# Danio rerio cel.2 (Carboxylic ester hydrolase) [A0AB12XWH9]

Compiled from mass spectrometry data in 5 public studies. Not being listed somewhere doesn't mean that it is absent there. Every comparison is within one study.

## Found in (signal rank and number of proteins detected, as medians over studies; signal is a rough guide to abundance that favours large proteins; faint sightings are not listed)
- gastrointestinal tract; no. 360 of 1700 (1 study)
- gut; no. 330 of 480 (1 study)
- testis; no. 640 of 1100 (1 study)
- liver; no. 2000 of 5200 (1 study)
- sperm; no. 2400 of 4700 (1 study)